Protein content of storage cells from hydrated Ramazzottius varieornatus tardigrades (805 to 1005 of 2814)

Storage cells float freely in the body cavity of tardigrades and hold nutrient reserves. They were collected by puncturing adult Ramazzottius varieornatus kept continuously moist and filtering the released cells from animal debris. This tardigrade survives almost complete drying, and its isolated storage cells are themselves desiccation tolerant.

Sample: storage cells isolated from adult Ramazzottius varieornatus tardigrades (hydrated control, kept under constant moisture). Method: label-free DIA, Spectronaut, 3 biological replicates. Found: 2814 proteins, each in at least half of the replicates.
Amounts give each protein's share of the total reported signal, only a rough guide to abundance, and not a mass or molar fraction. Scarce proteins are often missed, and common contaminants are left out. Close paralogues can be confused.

RanBD1 domain-containing protein (RvY_10032) [A0A1D1VJ72]: 91 ppm; Succinate dehydrogenase [ubiquinone] flavoprotein subunit, mitochondrial (RvY_14572) [A0A1D1VRT6]: 91 ppm; Serpin domain-containing protein (RvY_01056-1) [A0A1D1UL25]: 91 ppm; RNA-splicing ligase RtcB homolog (RvY_18445-1) [A0A1D1WAF9]: 90 ppm; Pre-mRNA-processing factor 19 (RvY_14355-1) [A0A1D1VQZ9]: 90 ppm; 2-oxoisovalerate dehydrogenase subunit beta, mitochondrial (RvY_03861-1) [A0A1D1USZ4]: 89 ppm; PCI domain-containing protein (RvY_05419-1) [A0A1D1UUZ1]: 88 ppm; Dehydrogenase/reductase SDR family member 11 (RvY_16884-1) [A0A1D1W024]: 88 ppm; Reticulon-like protein (RvY_14519-1) [A0A1D1VRL3]: 88 ppm; Uncharacterized protein (RvY_00495-1) [A0A1D1UJ93]: 87 ppm; Short/branched chain specific acyl-CoA dehydrogenase, mitochondrial (RvY_09289-1) [A0A1D1VGS3]: 87 ppm; Short-chain dehydrogenase/reductase 3 (RvY_01498-1) [A0A1D1UK20]: 87 ppm; Uncharacterized protein (RvY_15802-1) [A0A1D1VW65]: 87 ppm.
protein-synthesizing GTPase (RvY_08968-1) [A0A1D1V9X0]: 87 ppm; ZZ-type domain-containing protein (RvY_00608-1) [A0A1D1UH17]: 86 ppm; Coatomer subunit beta (RvY_09372-1) [A0A1D1VH20]: 86 ppm; Dolichyl-diphosphooligosaccharide--protein glycosyltransferase subunit 1 (RvY_05214-1) [A0A1D1V443]: 86 ppm; Uncharacterized protein (RvY_16148-1) [A0A1D1VYT6]: 86 ppm; Pyruvate dehydrogenase E1 component subunit alpha (RvY_06912-1) [A0A1D1V094]: 85 ppm; Septin (RvY_05040-1) [A0A1D1V3L8]: 85 ppm; Alpha-2-macroglobulin receptor-associated protein (RvY_08827-1) [A0A1D1VBV2]: 85 ppm; Ubiquitin-like-conjugating enzyme ATG3 (RvY_18224-1) [A0A1D1W4Z2]: 85 ppm; small monomeric GTPase (RvY_19326-1) [A0A1D1WA26]: 85 ppm; Trans-1,2-dihydrobenzene-1,2-diol dehydrogenase (RvY_13094-1) [A0A1D1VLS7]: 84 ppm; Adenylosuccinate lyase (RvY_01555-1) [A0A1D1UGQ7]: 84 ppm; Mitochondrial-abundant heat soluble protein (MAHS) [A0A1D1V3Z0]: 84 ppm.
acireductone dioxygenase (Fe(2+)-requiring) (RvY_04523-1) [A0A1D1UVG6]: 84 ppm; Aminomethyltransferase (RvY_09463-1) [A0A1D1V9E5]: 84 ppm; RRM domain-containing protein (RvY_01475-1) [A0A1D1UJZ4]: 84 ppm; Hemerythrin-like domain-containing protein (RvY_17894-1) [A0A1D1W3T9]: 84 ppm; Glycosyl transferase family 3 N-terminal domain-containing protein (RvY_13644-1) [A0A1D1VX40]: 84 ppm; Eukaryotic translation initiation factor 3 subunit F (RvY_00646-1) [A0A1D1UEE3]: 84 ppm; Cytochrome c domain-containing protein (RvY_14888-1) [A0A1D1VSU8]: 83 ppm; GMP synthase (glutamine-hydrolyzing) (RvY_11358-1) [A0A1D1VFV8]: 83 ppm; Catalase (RvY_16840-1) [A0A1D1VZX7]: 83 ppm; CSN8/PSMD8/EIF3K domain-containing protein (RvY_10403-1) [A0A1D1VLN2]: 83 ppm; Large ribosomal subunit protein uL2 (RvY_13500-1) [A0A1D1VWL7]: 83 ppm; CYTH domain-containing protein (RvY_08168-1) [A0A1D1VAL8]: 83 ppm; Aromatic amino acid beta-eliminating lyase/threonine aldolase domain-containing protein (RvY_04866-1) [A0A1D1UT23]: 83 ppm.
AP-2 complex subunit alpha (RvY_09400-1) [A0A1D1V9A9]: 82 ppm; DUF937 domain-containing protein (RvY_13526) [A0A1D1VN54]: 82 ppm; ADF-H domain-containing protein (RvY_01044) [A0A1D1UQ94]: 82 ppm; Ubiquitin-fold modifier-conjugating enzyme 1 (RvY_05001-1) [A0A1D1UTM3]: 82 ppm; DUF866 domain-containing protein (RvY_15676-1) [A0A1D1VVS7]: 82 ppm; 26S proteasome non-ATPase regulatory subunit 4 (RvY_04239-1) [A0A1D1UR02]: 82 ppm; Eukaryotic translation initiation factor 5A (RvY_12917-1) [A0A1D1VTN8]: 81 ppm; DNA damage-binding protein 1 (RvY_02782-1) [A0A1D1USZ8]: 81 ppm; Actin-related protein 2/3 complex subunit 4 (RvY_00209) [A0A1D1UBY9]: 81 ppm; Activator of Hsp90 ATPase AHSA1-like N-terminal domain-containing protein (RvY_15012-1) [A0A1D1VTB2]: 81 ppm; Uncharacterized protein (RvY_14923-1) [A0A1D1VWN1]: 81 ppm; Cadherin domain-containing protein (RvY_03526-1) [A0A1D1US49]: 81 ppm; Large ribosomal subunit protein eL31 (RvY_08492-1) [A0A1D1V8A6]: 81 ppm.
Guanine nucleotide-binding protein subunit gamma (RvY_15926) [A0A1D1VXQ5]: 81 ppm; Nudix hydrolase domain-containing protein (RvY_13416) [A0A1D1VRV0]: 81 ppm; Alpha-mannosidase (RvY_13849) [A0A1D1VT93]: 81 ppm; GCS light chain (RvY_02049-1) [A0A1D1UIE1]: 81 ppm; Apolipoprotein D (RvY_04462-1) [A0A1D1URQ2]: 80 ppm; Charged multivesicular body protein 3 (RvY_04299-1) [A0A1D1UR63]: 80 ppm; Uncharacterized protein (RvY_07264-1) [A0A1D1V6I0]: 80 ppm; Uncharacterized protein (RvY_13017) [A0A1D1VQI6]: 80 ppm; cAMP-dependent protein kinase (RvY_14973) [A0A1D1VT87]: 80 ppm; Uncharacterized protein (RvY_08322-1) [A0A1D1VEM6]: 80 ppm; Cysteine--tRNA ligase, cytoplasmic (RvY_07499-1) [A0A1D1VBV3]: 80 ppm; Chitin-binding type-2 domain-containing protein (RvY_05058-1) [A0A1D1UTU5]: 79 ppm; carbonyl reductase (NADPH) (RvY_07438) [A0A1D1V775]: 79 ppm.
Polypeptide N-acetylgalactosaminyltransferase (RvY_14030-1) [A0A1D1VX97]: 79 ppm; Enoyl reductase (ER) domain-containing protein (RvY_00231-1) [A0A1D1UG59]: 79 ppm; Nucleosome assembly protein (RvY_09952-1) [A0A1D1VK46]: 79 ppm; Eukaryotic translation initiation factor 3 subunit G (RvY_15000-1) [A0A1D1W0E6]: 79 ppm; choline-phosphate cytidylyltransferase (RvY_08226-1) [A0A1D1VEA4]: 79 ppm; Beta-galactosidase (RvY_11680-1) [A0A1D1VL89]: 79 ppm; Coatomer subunit zeta (RvY_07706-1) [A0A1D1V660]: 79 ppm; Calcium-transporting ATPase (RvY_11888-1) [A0A1D1VRE5]: 78 ppm; Obg-like ATPase 1 (RvY_09244-1) [A0A1D1V8L6]: 78 ppm; 26S proteasome non-ATPase regulatory subunit 1 (RvY_15652-1) [A0A1D1W2F1]: 78 ppm; 5-oxoprolinase (RvY_07713-1) [A0A1D1V872]: 78 ppm; Farnesyl pyrophosphate synthase (RvY_09151-1) [A0A1D1VGA4]: 78 ppm; carbonyl reductase (NADPH) (RvY_01269-1) [A0A1D1UFP8]: 78 ppm.
Uncharacterized protein (RvY_10592-1) [A0A1D1VD95]: 78 ppm; Purple acid phosphatase (RvY_10399-1) [A0A1D1VKD8]: 77 ppm; Aminopeptidase (RvY_06267-1) [A0A1D1UYI1]: 77 ppm; CHORD domain-containing protein (RvY_02476-1) [A0A1D1UQN7]: 77 ppm; Homogentisate 1,2-dioxygenase (RvY_02926-1) [A0A1D1UPS2]: 77 ppm; Uncharacterized protein (RvY_10096-1) [A0A1D1VDR1]: 77 ppm; Medium-chain acyl-CoA ligase ACSF2, mitochondrial (RvY_12907-1) [A0A1D1VTM7]: 77 ppm; glutathione transferase (RvY_16445) [A0A1D1VYH0]: 77 ppm; Uncharacterized protein (RvY_12982-1) [A0A1D1VLB3]: 77 ppm; Uncharacterized protein (RvY_05121-1) [A0A1D1UXI8]: 77 ppm; Uncharacterized protein (RvY_18812-1) [A0A1D1WBT3]: 77 ppm; Serine/threonine-protein phosphatase 4 regulatory subunit 2 (RvY_17823-1) [A0A1D1W3I9]: 77 ppm; V-type proton ATPase subunit (RvY_08113-1) [A0A1D1V4L9]: 76 ppm.
Thioredoxin domain-containing protein 9 (RvY_18335-1) [A0A1D1W5V9]: 76 ppm; Isovaleryl-CoA dehydrogenase, mitochondrial (RvY_04869-1) [A0A1D1UZQ1]: 76 ppm; Neuroendocrine convertase 2 (RvY_17882-1) [A0A1D1WA97]: 76 ppm; Uncharacterized protein (RvY_03165-1) [A0A1D1UM35]: 76 ppm; Acylphosphatase (RvY_09538-1) [A0A1D1VHK1]: 76 ppm; 14-3-3 domain-containing protein (RvY_03505-1) [A0A1D1URP4]: 76 ppm; Signal peptidase complex subunit 2 (RvY_08095-1) [A0A1D1V4K3]: 76 ppm; Uncharacterized protein (RvY_02071-1) [A0A1D1UTL9]: 76 ppm; SAHS11 (RvY_02438-1) [A0A1D1URS8]: 75 ppm; Alpha-actinin, sarcomeric (RvY_08619) [A0A1D1VC29]: 75 ppm; Uncharacterized protein (RvY_13659-1) [A0A1D1VNN3]: 75 ppm; Adenylosuccinate synthetase (RvY_17755-1) [A0A1D1W6Y8]: 75 ppm; Angiotensin-converting enzyme (RvY_04951-1) [A0A1D1UWJ8]: 75 ppm.
Inorganic pyrophosphatase (RvY_18979-1) [A0A1D1W934]: 75 ppm; Ubiquitin carboxyl-terminal hydrolase (RvY_05476-1) [A0A1D1UY79]: 75 ppm; Saposin B-type domain-containing protein (RvY_14158-1) [A0A1D1VVG5]: 75 ppm; Serpin domain-containing protein (RvY_14812-1) [A0A1D1VZT2]: 75 ppm; Nuclear migration protein nudC (RvY_01499-1) [A0A1D1UHE8]: 75 ppm; Uncharacterized protein (RvY_07052-1) [A0A1D1V9C3]: 74 ppm; Guanine nucleotide-binding protein G(O) subunit alpha (RvY_16729-1) [A0A1D1VZJ8]: 74 ppm; TPS-TPP (RvY_13060-1) [A0A1D1VQN7]: 74 ppm; F-actin-capping protein subunit beta (RvY_11567-1) [A0A1D1VIY6]: 74 ppm; AB hydrolase-1 domain-containing protein (RvY_06732-1) [A0A1D1UZZ8]: 74 ppm; ADP-ribosylation factor-related protein 1 (RvY_07382-1) [A0A1D1V832]: 73 ppm; 2-oxoglutarate dehydrogenase complex component E1 (RvY_08758-1) [A0A1D1VBM6]: 73 ppm; TspO/MBR-related protein (RvY_16482-1) [A0A1D1VYM5]: 73 ppm.
Hydroxysteroid dehydrogenase-like protein 2 (RvY_14969-1) [A0A1D1VUW1]: 73 ppm; Signal recognition particle 14 kDa protein (RvY_08825-1) [A0A1D1V9G1]: 73 ppm; PDZ domain-containing protein (RvY_11047-1) [A0A1D1VEU3]: 73 ppm; Peptidylamidoglycolate lyase (RvY_06559-1) [A0A1D1UZF9]: 73 ppm; Transportin-1 (RvY_01903-1) [A0A1D1UI22]: 73 ppm; Eukaryotic translation initiation factor 3 subunit B (RvY_01481-1) [A0A1D1UMJ4]: 73 ppm; EML-like second beta-propeller domain-containing protein (RvY_00341-1) [A0A1D1UCG4]: 73 ppm; SCP domain-containing protein (RvY_16815-1) [A0A1D1VZW9]: 72 ppm; ethanolamine-phosphate cytidylyltransferase (RvY_06925-1) [A0A1D1V098]: 72 ppm; AIMP2 thioredoxin-like domain-containing protein (RvY_17940-1) [A0A1D1W9K1]: 72 ppm; 2-amino-3-carboxymuconate-6-semialdehyde decarboxylase (RvY_10715-1) [A0A1D1VLH0]: 71 ppm; Large ribosomal subunit protein eL38 (RvY_09347-1) [A0A1D1VEJ5]: 71 ppm; ADP-ribosylation factor (RvY_16034-1) [A0A1D1VX14]: 71 ppm.
Sulfotransferase domain-containing protein (RvY_03647-1) [A0A1D1UNU9]: 71 ppm; carnitine O-palmitoyltransferase (RvY_08896-1) [A0A1D1V9M5]: 71 ppm; UBX domain-containing protein (RvY_08886-1) [A0A1D1V9M0]: 71 ppm; Electron transfer flavoprotein subunit alpha (RvY_17495-1) [A0A1D1W845]: 70 ppm; 26S proteasome regulatory subunit 7 (RvY_07071-1) [A0A1D1VA91]: 70 ppm; Ragulator complex protein LAMTOR1 (RvY_09712) [A0A1D1VAD0]: 70 ppm; Fe2OG dioxygenase domain-containing protein (RvY_04597-1) [A0A1D1US54]: 70 ppm; Histone H2A (RvY_05958-1) [A0A1D1UWU7]: 70 ppm; Peptidase M13 C-terminal domain-containing protein (RvY_02635-1) [A0A1D1UNS9]: 70 ppm; Stathmin (RvY_18753-1) [A0A1D1W6Z7]: 70 ppm; NADPH--cytochrome P450 reductase (RvY_14527-1) [A0A1D1VRN2]: 70 ppm; LsmAD domain-containing protein (RvY_12119) [A0A1D1VIB6]: 69 ppm; Cytochrome c oxidase subunit 6B1 (RvY_16632-1) [A0A1D1VZ67]: 69 ppm.
Ig-like domain-containing protein (RvY_08844-1) [A0A1D1V7A0]: 69 ppm; Hydroxysteroid 11-beta-dehydrogenase 1-like protein (RvY_04960-1) [A0A1D1UWK4]: 69 ppm; Serine/threonine-protein phosphatase 2A activator (RvY_17454-1) [A0A1D1W967]: 69 ppm; RRM domain-containing protein (RvY_12685-1) [A0A1D1VSZ3]: 69 ppm; Mesoderm development candidate 2 (RvY_05827-1) [A0A1D1V314]: 69 ppm; histone deacetylase (RvY_09522-1) [A0A1D1VF35]: 69 ppm; Sorbitol dehydrogenase (RvY_05237-1) [A0A1D1UUZ4]: 68 ppm; Uncharacterized protein (RvY_10590) [A0A1D1VD92]: 68 ppm; UBX domain-containing protein 4 (RvY_10363-1) [A0A1D1VCH9]: 68 ppm; porphobilinogen synthase (RvY_08902-1) [A0A1D1VGN4]: 68 ppm; Serine hydroxymethyltransferase (RvY_16010-1) [A0A1D1VWY1]: 68 ppm; NADH dehydrogenase [ubiquinone] 1 alpha subcomplex subunit 12 (RvY_02293-1) [A0A1D1UQ42]: 67 ppm; U2A'/phosphoprotein 32 family A C-terminal domain-containing protein (RvY_12952) [A0A1D1VL87]: 67 ppm.
Ribosome maturation protein SBDS (RvY_15763-1) [A0A1D1W0M9]: 67 ppm; Serine/threonine-protein phosphatase (RvY_08517-1) [A0A1D1V647]: 67 ppm; Cyclase (RvY_04109-1) [A0A1D1UZR9]: 67 ppm; NADH dehydrogenase [ubiquinone] 1 beta subcomplex subunit 5, mitochondrial (RvY_07381-1) [A0A1D1V1X3]: 67 ppm; rRNA 2'-O-methyltransferase fibrillarin (RvY_06624-1) [A0A1D1UZ97]: 67 ppm; Uncharacterized protein (RvY_05090-1) [A0A1D1V2X5]: 67 ppm; Uncharacterized protein (RvY_13635-1) [A0A1D1VTS7]: 67 ppm; P-type domain-containing protein (RvY_13049-1) [A0A1D1VV50]: 67 ppm; DnaJ homolog subfamily B member 13 (RvY_09597-1) [A0A1D1V9Y9]: 67 ppm; PurM-like C-terminal domain-containing protein (RvY_18616-1) [A0A1D1W6F4]: 67 ppm; Valine--tRNA ligase, mitochondrial (RvY_07193-1) [A0A1D1V177]: 66 ppm; dolichyl-diphosphooligosaccharide--protein glycotransferase (RvY_04301-1) [A0A1D1V173]: 66 ppm; Sodium/potassium-transporting ATPase subunit alpha (RvY_01321-1) [A0A1D1UGT0]: 66 ppm.
Proteasome subunit beta (RvY_13501-1) [A0A1D1VN31]: 66 ppm; Synaptosomal-associated protein (RvY_06645-1) [A0A1D1UZA4]: 66 ppm; GOLD domain-containing protein (RvY_13497-1) [A0A1D1VQ92]: 66 ppm; NADH dehydrogenase [ubiquinone] flavoprotein 2, mitochondrial (RvY_08151-1) [A0A1D1VD09]: 66 ppm; Neurotransmitter-gated ion-channel ligand-binding domain-containing protein (RvY_16562-1) [A0A1D1VYW6]: 65 ppm; Uncharacterized protein (RvY_04013) [A0A1D1UVR1]: 65 ppm; Dolichyl-diphosphooligosaccharide--protein glycosyltransferase subunit STT3A (RvY_14010-1) [A0A1D1VX69]: 65 ppm; Pre-mRNA-splicing factor SLU7 (RvY_10150-1) [A0A1D1VBU0]: 65 ppm; Thioredoxin (RvY_10794-1) [A0A1D1VDX6]: 65 ppm; Uncharacterized protein (RvY_17500-1) [A0A1D1W9B7]: 65 ppm; Uncharacterized protein (RvY_04191) [A0A1D1UUB1]: 65 ppm; SH3 domain-containing protein (RvY_10060-1) [A0A1D1VKI3]: 65 ppm; Laminin subunit gamma-1 (RvY_00479-1) [A0A1D1UH01]: 65 ppm.
V-type proton ATPase subunit E (RvY_08925) [A0A1D1V7J5]: 65 ppm; Histidine ammonia-lyase (RvY_08233-1) [A0A1D1VAU1]: 64 ppm; CAAX prenyl protease (RvY_09067-1) [A0A1D1VH86]: 64 ppm; CUB domain-containing protein (RvY_03858-1) [A0A1D1UWK5]: 64 ppm; E1 ubiquitin-activating enzyme (RvY_18136-1) [A0A1D1W4T1]: 64 ppm; DUF3105 domain-containing protein (RvY_11907-1) [A0A1D1VHM7]: 63 ppm; AB hydrolase-1 domain-containing protein (RvY_04089-1) [A0A1D1UR52]: 63 ppm; Large ribosomal subunit protein uL14 (RvY_16524-1) [A0A1D1W333]: 63 ppm; Eukaryotic translation initiation factor 3 subunit L (RvY_05186-1) [A0A1D1V364]: 63 ppm; Late endosomal/lysosomal adaptor and MAPK and MTOR activator 5 (RvY_05364) [A0A1D1UUT5]: 63 ppm; Uncharacterized protein (RvY_00384-1) [A0A1D1UCL1]: 63 ppm; Thioredoxin domain-containing protein (RvY_14744-1) [A0A1D1VZL4]: 63 ppm; Band 7 domain-containing protein (RvY_10961-1) [A0A1D1VEH8]: 63 ppm.
Major facilitator superfamily (MFS) profile domain-containing protein (RvY_05063-1) [A0A1D1UTS4]: 63 ppm; Galactose-1-phosphate uridylyltransferase (RvY_01212-1) [A0A1D1UMN7]: 63 ppm; Receptor expression-enhancing protein (RvY_09029-1) [A0A1D1VAE4]: 63 ppm; Glycine zipper domain-containing protein (RvY_16520-1) [A0A1D1W557]: 63 ppm; Mitochondrial glutamate carrier 2 (RvY_08926-1) [A0A1D1V9R9]: 62 ppm; Succinate--CoA ligase [ADP/GDP-forming] subunit alpha, mitochondrial (RvY_16940-1) [A0A1D1W0B7]: 62 ppm.